htpG (Heat shock protein 90 (Heat shock protein HtpG)(High temperature protein G)), Clostridioides difficile

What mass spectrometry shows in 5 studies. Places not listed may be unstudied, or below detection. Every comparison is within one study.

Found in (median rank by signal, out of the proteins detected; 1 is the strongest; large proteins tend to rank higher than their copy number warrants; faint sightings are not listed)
spores; rank 47 of 1100 (1 study)
cultured cells (Clostridioides difficile with Agathobacter rectalis); rank 160 of 1700 (1 study)
cultured cells; rank 180 of 1600 (3 studies, 180 to 220)

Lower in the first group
spores vs vegetative cells [spores of Clostridioides difficile 630 vs vegetative cells of Clostridioides difficile 630 grown in culture]: 3.3x (n=3)